## Caenorhabditis elegans pssy-1 (PhosphatidylSerine SYnthase) [Q09643]

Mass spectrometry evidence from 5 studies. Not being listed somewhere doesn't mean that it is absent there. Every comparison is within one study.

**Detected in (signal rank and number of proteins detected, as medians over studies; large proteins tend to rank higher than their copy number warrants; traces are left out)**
• whole animal	#2900 of 6000 (1 study)
• young adult	#3000 of 5400 (1 study)
• whole organism	#3300 of 5300 (1 study)

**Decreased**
• UV-B (60 mJ/cm2, 6 h) vs mock treatment [whole L1 larvae of Caenorhabditis elegans (wild type N2)]: 1.5× (n=5)
• cisplatin (300 ug/ml, 6 h) vs untreated, in sek-1 mutants [1-day-old adult Caenorhabditis elegans sek-1 mutant worms]: 1.4× (n=4)

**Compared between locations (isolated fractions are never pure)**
• gonad vs intestine, tissue pooled from five worms [Caenorhabditis elegans]: quantified only in intestine, 5 worms (n=4)